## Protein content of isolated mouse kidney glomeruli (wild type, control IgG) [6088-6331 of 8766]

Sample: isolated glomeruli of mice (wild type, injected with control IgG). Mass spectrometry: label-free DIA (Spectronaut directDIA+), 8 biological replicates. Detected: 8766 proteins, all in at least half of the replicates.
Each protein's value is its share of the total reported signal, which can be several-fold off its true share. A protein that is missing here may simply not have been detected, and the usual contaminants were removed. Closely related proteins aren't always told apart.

| gene name | amount (ppm) |
| --- | --- |
| Xpr1 | 5.4 |
| Mtif3 | 5.4 |
| Tfeb | 5.4 |
| Ccdc117 | 5.4 |
| Aaas | 5.4 |
| Mid1 | 5.4 |
| Accs | 5.4 |
| R3hcc1l | 5.4 |
| Flrt2 | 5.4 |
| Prkcz | 5.4 |
| Q9CWU4 | 5.4 |
| Nol3 | 5.4 |
| Actr8 | 5.4 |
| Iglc1 | 5.4 |
| Gab2 | 5.4 |
| Gale | 5.4 |
| Smim14 | 5.4 |
| Spns2 | 5.4 |
| Fam174a | 5.3 |
| Lss | 5.3 |
| H2-Q8 | 5.3 |
| Mul1 | 5.3 |
| Pik3c2b | 5.3 |
| Map2k7 | 5.3 |
| Elmo3 | 5.3 |
| Chd1 | 5.3 |
| Saal1 | 5.3 |
| Mnat1 | 5.3 |
| Med1 | 5.3 |
| Neo1 | 5.3 |
| Exoc3l1 | 5.3 |
| Arl13b | 5.3 |
| Zpr1 | 5.3 |
| Cmah | 5.3 |
| Igkv1-117 | 5.3 |
| Znf771 | 5.3 |
| Isg20 | 5.3 |
| Atg2a | 5.3 |
| Ptpdc1 | 5.3 |
| Sft2d3 | 5.3 |
| Zbtb38 | 5.3 |
| Zc3h7a | 5.3 |
| Nrp2 | 5.3 |
| Vav2 | 5.3 |
| Mettl13 | 5.3 |
| Rgs6 | 5.3 |
| Mrps9 | 5.3 |
| Smarcal1 | 5.3 |
| Npc1 | 5.3 |
| Med20 | 5.3 |
| Hmox1 | 5.2 |
| Lgr4 | 5.2 |
| Gtpbp2 | 5.2 |
| Pld2 | 5.2 |
| Ttc9c | 5.2 |
| Pnkd | 5.2 |
| Spats2 | 5.2 |
| Pex11b | 5.2 |
| Prkaca | 5.2 |
| Far1 | 5.2 |
| Wdr19 | 5.2 |
| Csf1 | 5.2 |
| Wdr45 | 5.2 |
| Galnt17 | 5.2 |
| Galnt18 | 5.2 |
| Tmem50a | 5.2 |
| Pde1a | 5.2 |
| Nfatc1 | 5.2 |
| Trim26 | 5.2 |
| Tmc6 | 5.2 |
| Setd1a | 5.2 |
| Pde8b | 5.2 |
| Pold2 | 5.2 |
| Mrpl50 | 5.2 |
| P3h3 | 5.2 |
| Mustn1 | 5.2 |
| Ntan1 | 5.2 |
| Zdhhc14 | 5.2 |
| Arhgef25 | 5.2 |
| Rnf150 | 5.2 |
| Bid | 5.2 |
| Trpc4 | 5.2 |
| Taf9b | 5.2 |
| Ndufc2 | 5.2 |
| Ca7 | 5.2 |
| Rabepk | 5.2 |
| Pnisr | 5.2 |
| Col5a1 | 5.2 |
| Fcn1 | 5.2 |
| Naa40 | 5.2 |
| Marf1 | 5.2 |
| Med9 | 5.2 |
| Arxes1/Arxes2 | 5.2 |
| Yars2 | 5.2 |
| Tspan7 | 5.2 |
| Lage3 | 5.2 |
| Mgp | 5.2 |
| Osbpl1a | 5.2 |
| Srd5a3 | 5.2 |
| Tmem135 | 5.1 |
| Trmt1l | 5.1 |
| Mtfr1 | 5.1 |
| Gadd45gip1 | 5.1 |
| Slc35e1 | 5.1 |
| Fam76a | 5.1 |
| Dvl2 | 5.1 |
| H60b | 5.1 |
| Fads2 | 5.1 |
| Ccdc137 | 5.1 |
| Tigd2 | 5.1 |
| Bud13 | 5.1 |
| Ikzf5 | 5.1 |
| Lyar | 5.1 |
| Ccdc186 | 5.1 |
| Lix1l | 5.1 |
| Ghdc | 5.1 |
| Pias1 | 5.1 |
| Slc20a2 | 5.1 |
| Glrx | 5.1 |
| Atp5mg | 5.1 |
| Zbtb11 | 5.1 |
| Znf629 | 5.1 |
| Znf652 | 5.1 |
| Mettl3 | 5.1 |
| Rhoj | 5.1 |
| Gstm6 | 5.1 |
| Bcap29 | 5.1 |
| Parp10 | 5.1 |
| Amotl2 | 5.1 |
| Tmod2 | 5.1 |
| Alg8 | 5.1 |
| Egln1 | 5.1 |
| Csnk1g1 | 5.1 |
| Cyp2j11 | 5.1 |
| Oasl2 | 5.1 |
| Cys1 | 5.1 |
| Rtf2 | 5.1 |
| Myl1 | 5.1 |
| Klf3 | 5.1 |
| Ppp1r16b | 5.1 |
| Slc5a12 | 5.1 |
| Art3 | 5.1 |
| Slc35b3 | 5.1 |
| Pygl | 5.1 |
| Polr1b | 5.1 |
| Mrrf | 5.1 |
| Tagap1 | 5.1 |
| Angptl3 | 5 |
| Heca | 5 |
| Ralgapa2 | 5 |
| Cdyl | 5 |
| Eif2b1 | 5 |
| Cntrob | 5 |
| Zfp930 | 5 |
| Rab29 | 5 |
| Ubqln4 | 5 |
| Mrfap1 | 5 |
| Rit1 | 5 |
| Mettl1 | 5 |
| Mief1 | 5 |
| Gtpbp8 | 5 |
| Naa12 | 5 |
| Mrps14 | 5 |
| Trappc2l | 5 |
| Atxn7l3b | 5 |
| Sft2d2 | 5 |
| Prmt3 | 5 |
| Aff4 | 5 |
| Znf143 | 5 |
| F5 | 5 |
| Mocs2 | 5 |
| Sema4b | 5 |
| Gvin1 | 5 |
| Znf503 | 5 |
| Nop10 | 5 |
| Tsc22d3 | 5 |
| Rabgap1l | 5 |
| rp9 | 5 |
| L3hypdh | 5 |
| Smyd3 | 5 |
| Taf10 | 4.9 |
| Nccrp1 | 4.9 |
| Ddx20 | 4.9 |
| Pcid2 | 4.9 |
| 4932415D10Rik | 4.9 |
| Ablim3 | 4.9 |
| Gid8 | 4.9 |
| Rpusd3 | 4.9 |
| Mrpl48 | 4.9 |
| Reep4 | 4.9 |
| Galnt7 | 4.9 |
| Emb | 4.9 |
| Limk2 | 4.9 |
| Cdhr2 | 4.9 |
| Dnah12 | 4.9 |
| Adi1 | 4.9 |
| Fastkd2 | 4.9 |
| Inafm2 | 4.9 |
| Smc5 | 4.9 |
| Zfp362 | 4.9 |
| Mamdc2 | 4.9 |
| Mapkap1 | 4.9 |
| Pigb | 4.9 |
| Akt1s1 | 4.9 |
| Slc5a1 | 4.9 |
| Nhej1 | 4.9 |
| Mov10l1 | 4.9 |
| Napepld | 4.9 |
| Tlr5 | 4.9 |
| Mindy3 | 4.9 |
| Nsmce2 | 4.9 |
| Ogfod1 | 4.9 |
| Ubap1 | 4.9 |
| Med13 | 4.9 |
| Hfe | 4.9 |
| Ofd1 | 4.9 |
| Ighv5-12 | 4.9 |
| Npc1l1 | 4.9 |
| Ssh1 | 4.9 |
| Vps37a | 4.9 |
| Osbp2 | 4.9 |
| Znf511 | 4.9 |
| Llph | 4.9 |
| Adgrl4 | 4.9 |
| Mrm1 | 4.9 |
| Ccdc82 | 4.9 |
| mt-Nd2 | 4.8 |
| Phka2 | 4.8 |
| Nle1 | 4.8 |
| Ap4m1 | 4.8 |
| Rasgrp3 | 4.8 |
| RO60 | 4.8 |
| Snx13 | 4.8 |
| Khk | 4.8 |
| Ldb1 | 4.8 |
| Lyrm4 | 4.8 |
| Bet1l | 4.8 |
| Tubb4a | 4.8 |
| Ryr1 | 4.8 |
| Cgref1 | 4.8 |
| Med12 | 4.8 |
| Pdp2 | 4.8 |
| Xrcc6 | 4.8 |
| Med6 | 4.8 |